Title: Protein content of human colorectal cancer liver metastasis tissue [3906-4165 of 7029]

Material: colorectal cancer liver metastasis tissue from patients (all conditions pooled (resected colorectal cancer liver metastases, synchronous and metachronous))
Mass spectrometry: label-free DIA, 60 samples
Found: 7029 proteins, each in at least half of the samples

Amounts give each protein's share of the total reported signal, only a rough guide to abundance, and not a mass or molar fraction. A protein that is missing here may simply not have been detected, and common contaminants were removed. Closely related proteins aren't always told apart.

PPP1R10, Serine/threonine-protein phosphatase 1 regulatory subunit 10; 26 ppm
HS2ST1, Heparan sulfate 2-O-sulfotransferase 1; 26 ppm
HOOK3, Protein Hook homolog 3; 26 ppm
ANKHD1/ANKRD17, Ankyrin repeat and KH domain-containing protein 1; 26 ppm
DENND10P1/DENND10, Putative DENN domain-containing protein 10 B; 26 ppm
YLPM1, YLP motif-containing protein 1; 26 ppm
CARMIL1, F-actin-uncapping protein LRRC16A; 26 ppm
SLC27A1, Long-chain fatty acid transport protein 1; 26 ppm
SSU72, RNA polymerase II subunit A C-terminal domain phosphatase SSU72; 26 ppm
THG1L, Probable tRNA(His) guanylyltransferase; 26 ppm
EML1, Echinoderm microtubule-associated protein-like 1; 26 ppm
CRNKL1, Crooked neck-like protein 1; 26 ppm
CNOT3, CCR4-NOT transcription complex subunit 3; 26 ppm
GOPC, Golgi-associated PDZ and coiled-coil motif-containing protein; 26 ppm
LUZP1, Leucine zipper protein 1; 26 ppm
FETUB, Fetuin-B; 26 ppm
SMARCC1, SWI/SNF complex subunit SMARCC1; 26 ppm
RFC1, Replication factor C subunit 1; 26 ppm
PNPLA8, Calcium-independent phospholipase A2-gamma; 26 ppm
TRPS1, Zinc finger transcription factor Trps1; 26 ppm
RAB3B, Ras-related protein Rab-3B; 26 ppm
SCO2, Protein SCO2 homolog, mitochondrial; 26 ppm
PTGDS, Prostaglandin-H2 D-isomerase; 26 ppm
GALC, Galactocerebrosidase; 26 ppm
MICAL2, [F-actin]-monooxygenase MICAL2; 26 ppm
DNAJC10, DnaJ homolog subfamily C member 10; 26 ppm
RPP30, Ribonuclease P protein subunit p30; 26 ppm
PPP1R2, Protein phosphatase inhibitor 2; 26 ppm
EPHB2, Ephrin type-B receptor 2; 26 ppm
HGH1, Protein HGH1 homolog; 26 ppm
DNAJC5, DnaJ homolog subfamily C member 5; 26 ppm
STAMBP, STAM-binding protein; 26 ppm
ZNF622, Cytoplasmic 60S subunit biogenesis factor ZNF622; 26 ppm
PTPRK, Receptor-type tyrosine-protein phosphatase kappa; 26 ppm
HAT1, Histone acetyltransferase type B catalytic subunit; 26 ppm
TRAF2, TNF receptor-associated factor 2; 26 ppm
CIT, Citron Rho-interacting kinase; 26 ppm
CD68, Macrosialin; 26 ppm
GLYATL1, Glycine N-acyltransferase-like protein 1; 26 ppm
PYCR3, Pyrroline-5-carboxylate reductase 3; 26 ppm
RNASE4, Ribonuclease 4; 26 ppm
EMC10, ER membrane protein complex subunit 10; 26 ppm
PPOX, Protoporphyrinogen oxidase; 26 ppm
CDK2, Cyclin-dependent kinase 2; 26 ppm
ABCD1, ATP-binding cassette sub-family D member 1; 26 ppm
GHDC, GH3 domain-containing protein; 26 ppm
POP7, Ribonuclease P protein subunit p20; 26 ppm
QPCTL, Glutaminyl-peptide cyclotransferase-like protein; 26 ppm
FRG1, Protein FRG1; 26 ppm
TXLNA, Alpha-taxilin; 26 ppm
CMTM3, CKLF-like MARVEL transmembrane domain-containing protein 3; 26 ppm
MUC2, Mucin-2; 25 ppm
PRG4, Proteoglycan 4; 25 ppm
MROH1, Maestro heat-like repeat-containing protein family member 1; 25 ppm
PWP1, Periodic tryptophan protein 1 homolog; 25 ppm
CEACAM7, Cell adhesion molecule CEACAM7; 25 ppm
ATPAF2, ATP synthase mitochondrial F1 complex assembly factor 2; 25 ppm
RGS10, Regulator of G-protein signaling 10; 25 ppm
SASH3, SAM and SH3 domain-containing protein 3; 25 ppm
ALG9, Alpha-1,2-mannosyltransferase ALG9; 25 ppm
PLEKHF2, Pleckstrin homology domain-containing family F member 2; 25 ppm
WASHC1/WASH3P/WASH4P/…, WASH complex subunit 1; 25 ppm
PPP2R5E, Serine/threonine-protein phosphatase 2A 56 kDa regulatory subunit epsilon isoform; 25 ppm
YIPF6, Protein YIPF6; 25 ppm
MCEE, Methylmalonyl-CoA epimerase, mitochondrial; 25 ppm
TRAPPC2L, Trafficking protein particle complex subunit 2-like protein; 25 ppm
SLFN5, Schlafen family member 5; 25 ppm
WNK1, Serine/threonine-protein kinase WNK1; 25 ppm
NDUFAF7, Protein arginine methyltransferase NDUFAF7, mitochondrial; 25 ppm
PLRG1, Pleiotropic regulator 1; 25 ppm
SIRT2, NAD-dependent protein deacetylase sirtuin-2; 25 ppm
NUDT2, Bis(5'-nucleosyl)-tetraphosphatase [asymmetrical]; 25 ppm
NELFCD, Negative elongation factor C/D; 25 ppm
COMMD7, COMM domain-containing protein 7; 25 ppm
PEX16, Peroxisomal membrane protein PEX16; 25 ppm
LMTK2, Serine/threonine-protein kinase LMTK2; 25 ppm
RRP7A, Ribosomal RNA-processing protein 7 homolog A; 25 ppm
EBAG9, Receptor-binding cancer antigen expressed on SiSo cells; 25 ppm
ARHGEF18/ARHGEF28, Rho guanine nucleotide exchange factor 18; 25 ppm
TTC19, Tetratricopeptide repeat protein 19, mitochondrial; 25 ppm
TRAPPC9, Trafficking protein particle complex subunit 9; 25 ppm
BAG2, BAG family molecular chaperone regulator 2; 25 ppm
UEVLD, Ubiquitin-conjugating enzyme E2 variant 3; 25 ppm
FTO, Alpha-ketoglutarate-dependent dioxygenase FTO; 25 ppm
H2AX, Histone H2AX; 25 ppm
PHKA2, Phosphorylase b kinase regulatory subunit alpha, liver isoform; 25 ppm
LOXL2, Lysyl oxidase homolog 2; 25 ppm
ARHGAP45, Rho GTPase-activating protein 45; 25 ppm
FYCO1, FYVE and coiled-coil domain-containing protein 1; 25 ppm
BRCC3, Lys-63-specific deubiquitinase BRCC36; 25 ppm
CLASP2, CLIP-associating protein 2; 25 ppm
FOXRED1, FAD-dependent oxidoreductase domain-containing protein 1; 25 ppm
IRF3, Interferon regulatory factor 3; 25 ppm
TBC1D17, TBC1 domain family member 17; 25 ppm
ATP9A, Probable phospholipid-transporting ATPase IIA; 25 ppm
KIF3B, Kinesin-like protein KIF3B; 25 ppm
MBL2, Mannose-binding protein C; 25 ppm
ZFPL1, Zinc finger protein-like 1; 25 ppm
CLIC2, Chloride intracellular channel protein 2; 25 ppm
TMEM45B, Transmembrane protein 45B; 25 ppm
NFKB2, Nuclear factor NF-kappa-B p100 subunit; 25 ppm
CAPN5, Calpain-5; 25 ppm
WDR74, WD repeat-containing protein 74; 25 ppm
LRRC40, Leucine-rich repeat-containing protein 40; 25 ppm
ATP6AP2, Renin receptor; 25 ppm
HIKESHI, Protein Hikeshi; 25 ppm
URB1, Nucleolar pre-ribosomal-associated protein 1; 25 ppm
PPIG, Peptidyl-prolyl cis-trans isomerase G; 25 ppm
QTRT2, Queuine tRNA-ribosyltransferase accessory subunit 2; 25 ppm
HACD2, Very-long-chain (3R)-3-hydroxyacyl-CoA dehydratase 2; 25 ppm
TBCC, Tubulin-specific chaperone C; 25 ppm
VPS50, Syndetin; 25 ppm
TAMM41, Phosphatidate cytidylyltransferase, mitochondrial; 25 ppm
OSBPL2, Oxysterol-binding protein-related protein 2; 25 ppm
TFB1M, Dimethyladenosine transferase 1, mitochondrial; 25 ppm
OAF, Out at first protein homolog; 25 ppm
ATP2B1, Plasma membrane calcium-transporting ATPase 1; 25 ppm
DNAJB6, DnaJ homolog subfamily B member 6; 25 ppm
TMEM263, Transmembrane protein 263; 25 ppm
PARVB, Beta-parvin; 25 ppm
ASPSCR1, Tether containing UBX domain for GLUT4; 25 ppm
POLR1A, DNA-directed RNA polymerase I subunit RPA1; 25 ppm
AAMP, Angio-associated migratory cell protein; 25 ppm
POLE3, DNA polymerase epsilon subunit 3; 25 ppm
AASDHPPT, L-aminoadipate-semialdehyde dehydrogenase-phosphopantetheinyl transferase; 25 ppm
ARIH1, E3 ubiquitin-protein ligase ARIH1; 25 ppm
GLCE, D-glucuronyl C5-epimerase; 25 ppm
TM9SF1, Transmembrane 9 superfamily member 1; 25 ppm
USP24, Ubiquitin carboxyl-terminal hydrolase 24; 25 ppm
CCDC9, Coiled-coil domain-containing protein 9; 25 ppm
RRP1, Ribosomal RNA processing protein 1 homolog A; 25 ppm
PPP6R1, Serine/threonine-protein phosphatase 6 regulatory subunit 1; 25 ppm
MTM1, Myotubularin; 25 ppm
UACA, Uveal autoantigen with coiled-coil domains and ankyrin repeats; 24 ppm
CCNA2, Cyclin-A2; 24 ppm
SUN1, SUN domain-containing protein 1; 24 ppm
UBE2H, Ubiquitin-conjugating enzyme E2 H; 24 ppm
UTP15, U3 small nucleolar RNA-associated protein 15 homolog; 24 ppm
COL16A1, Collagen alpha-1(XVI) chain; 24 ppm
ENPEP, Glutamyl aminopeptidase; 24 ppm
MEAK7, MTOR-associated protein MEAK7; 24 ppm
SIPA1L3, Signal-induced proliferation-associated 1-like protein 3; 24 ppm
FASTKD2, FAST kinase domain-containing protein 2, mitochondrial; 24 ppm
DERL1, Derlin-1; 24 ppm
STAP2, Signal-transducing adaptor protein 2; 24 ppm
PSME4, Proteasome activator complex subunit 4; 24 ppm
NELFE, Negative elongation factor E; 24 ppm
MIOS, GATOR2 complex protein MIOS; 24 ppm
ZNF276, Zinc finger protein 276; 24 ppm
NUDT14, Uridine diphosphate glucose pyrophosphatase NUDT14; 24 ppm
RFTN1, Raftlin; 24 ppm
COQ6, Ubiquinone biosynthesis monooxygenase COQ6, mitochondrial; 24 ppm
LARP4B, La-related protein 4B; 24 ppm
HPGD, 15-hydroxyprostaglandin dehydrogenase [NAD(+)]; 24 ppm
TBC1D12/TBC1D14, TBC1 domain family member 12; 24 ppm
FAM50A, Protein FAM50A; 24 ppm
UNC93B1, Protein unc-93 homolog B1; 24 ppm
MBD2, Methyl-CpG-binding domain protein 2; 24 ppm
HSPA13, Heat shock 70 kDa protein 13; 24 ppm
NUDT1, Oxidized purine nucleoside triphosphate hydrolase; 24 ppm
CRTAC1, Cartilage acidic protein 1; 24 ppm
USP4, Ubiquitin carboxyl-terminal hydrolase 4; 24 ppm
SELENOO, Protein adenylyltransferase SelO, mitochondrial; 24 ppm
PDCL3, Phosducin-like protein 3; 24 ppm
OCRL, Inositol polyphosphate 5-phosphatase OCRL; 24 ppm
FAM234A, Protein FAM234A; 24 ppm
CLPTM1L, Lipid scramblase CLPTM1L; 24 ppm
SFT2D2, Vesicle transport protein SFT2B; 24 ppm
UBL4A, Ubiquitin-like protein 4A; 24 ppm
PRXL2B, Prostamide/prostaglandin F synthase; 24 ppm
VAV2, Guanine nucleotide exchange factor VAV2; 24 ppm
RBM22, Pre-mRNA-splicing factor RBM22; 24 ppm
FHOD1, FH1/FH2 domain-containing protein 1; 24 ppm
ARHGEF12, Rho guanine nucleotide exchange factor 12; 24 ppm
ASH2L, Set1/Ash2 histone methyltransferase complex subunit ASH2; 24 ppm
RBBP5, Retinoblastoma-binding protein 5; 24 ppm
THSD4, Thrombospondin type-1 domain-containing protein 4; 24 ppm
GTF3C1, General transcription factor 3C polypeptide 1; 24 ppm
EGFR, Epidermal growth factor receptor; 24 ppm
ATPAF1, ATP synthase mitochondrial F1 complex assembly factor 1; 24 ppm
UTP14A, U3 small nucleolar RNA-associated protein 14 homolog A; 24 ppm
PACSIN3, Protein kinase C and casein kinase substrate in neurons protein 3; 24 ppm
GGCX, Vitamin K-dependent gamma-carboxylase; 24 ppm
CDC40, Pre-mRNA-processing factor 17; 24 ppm
USE1, Vesicle transport protein USE1; 24 ppm
NLRC4, NLR family CARD domain-containing protein 4; 24 ppm
FKBP7, Peptidyl-prolyl cis-trans isomerase FKBP7; 24 ppm
FNDC1, Fibronectin type III domain-containing protein 1; 24 ppm
MYD88, Myeloid differentiation primary response protein MyD88; 24 ppm
ENPP4, Bis(5'-adenosyl)-triphosphatase ENPP4; 24 ppm
GIMAP1, GTPase IMAP family member 1; 24 ppm
ROCK1, Rho-associated protein kinase 1; 24 ppm
ALDH3B1, Aldehyde dehydrogenase family 3 member B1; 24 ppm
FABP6, Gastrotropin; 24 ppm
CTR9, RNA polymerase-associated protein CTR9 homolog; 24 ppm
SMARCA2, SWI/SNF-related matrix-associated actin-dependent regulator of chromatin subfamily A member 2; 24 ppm
DDX41, Probable ATP-dependent RNA helicase DDX41; 24 ppm
KIF5A, Kinesin heavy chain isoform 5A; 24 ppm
TRADD, Tumor necrosis factor receptor type 1-associated DEATH domain protein; 24 ppm
SLMAP, Sarcolemmal membrane-associated protein; 24 ppm
CLIC5, Chloride intracellular channel protein 5; 24 ppm
COL8A1, Collagen alpha-1(VIII) chain; 24 ppm
LEMD3, Inner nuclear membrane protein Man1; 24 ppm
HSPBP1, Hsp70-binding protein 1; 24 ppm
SKAP2, Src kinase-associated phosphoprotein 2; 23 ppm
BCL2L1, Bcl-2-like protein 1; 23 ppm
SHBG, Sex hormone-binding globulin; 23 ppm
TMEM245, Transmembrane protein 245; 23 ppm
DOCK9, Dedicator of cytokinesis protein 9; 23 ppm
SETD7, Histone-lysine N-methyltransferase SETD7; 23 ppm
TMPRSS4, Transmembrane protease serine 4; 23 ppm
WDR81, WD repeat-containing protein 81; 23 ppm
GDF15, Growth/differentiation factor 15; 23 ppm
HSPA12A, Heat shock 70 kDa protein 12A; 23 ppm
HSDL1, Inactive hydroxysteroid dehydrogenase-like protein 1; 23 ppm
MAD2L1, Mitotic spindle assembly checkpoint protein MAD2A; 23 ppm
RARS2, Probable arginine--tRNA ligase, mitochondrial; 23 ppm
COG3, Conserved oligomeric Golgi complex subunit 3; 23 ppm
ADAP1, Arf-GAP with dual PH domain-containing protein 1; 23 ppm
TEP1, Telomerase protein component 1; 23 ppm
RRM2, Ribonucleoside-diphosphate reductase subunit M2; 23 ppm
KIFBP, KIF-binding protein; 23 ppm
HLA-E, HLA class I histocompatibility antigen, alpha chain E; 23 ppm
CHMP4C, Charged multivesicular body protein 4c; 23 ppm
RALGAPA2, Ral GTPase-activating protein subunit alpha-2; 23 ppm
POFUT2, GDP-fucose protein O-fucosyltransferase 2; 23 ppm
SRRM1, Serine/arginine repetitive matrix protein 1; 23 ppm
TSPAN9, Tetraspanin-9; 23 ppm
PCDH1, Protocadherin-1; 23 ppm
DMAC2L, ATP synthase subunit s, mitochondrial; 23 ppm
LTC4S, Leukotriene C4 synthase; 23 ppm
ATP11A, Phospholipid-transporting ATPase IH; 23 ppm
RNF40, E3 ubiquitin-protein ligase BRE1B; 23 ppm
GCC2, GRIP and coiled-coil domain-containing protein 2; 23 ppm
OXNAD1, Oxidoreductase NAD-binding domain-containing protein 1; 23 ppm
HSD11B2, 11-beta-hydroxysteroid dehydrogenase type 2; 23 ppm
ATG4B, Cysteine protease ATG4B; 23 ppm
ZW10, Centromere/kinetochore protein zw10 homolog; 23 ppm
PLEKHA2, Pleckstrin homology domain-containing family A member 2; 23 ppm
NEDD4, E3 ubiquitin-protein ligase NEDD4; 23 ppm
ZNF326, DBIRD complex subunit ZNF326; 23 ppm
NMNAT1, Nicotinamide/nicotinic acid mononucleotide adenylyltransferase 1; 23 ppm
TUT4, Terminal uridylyltransferase 4; 23 ppm
AP1S2, AP-1 complex subunit sigma-2; 23 ppm
CAB39L, Calcium-binding protein 39-like; 23 ppm
RIOX2, Ribosomal oxygenase 2; 23 ppm
F11, Coagulation factor XI; 23 ppm
IDO1, Indoleamine 2,3-dioxygenase 1; 23 ppm
ATG16L1, Autophagy-related protein 16-1; 23 ppm
COQ7, NADPH-dependent 3-demethoxyubiquinone 3-hydroxylase, mitochondrial; 23 ppm
F5, Coagulation factor V; 23 ppm
AFG2A, ATPase family gene 2 protein homolog A; 23 ppm
LAGE3, EKC/KEOPS complex subunit LAGE3; 23 ppm
ISY1, Pre-mRNA-splicing factor ISY1 homolog; 23 ppm
RCL1, RNA 3'-terminal phosphate cyclase-like protein; 23 ppm
KDELR1, ER lumen protein-retaining receptor 1; 23 ppm
PIR, Pirin; 23 ppm
HMBS, Porphobilinogen deaminase; 23 ppm
PSMG3, Proteasome assembly chaperone 3; 23 ppm
INTS3, Integrator complex subunit 3; 23 ppm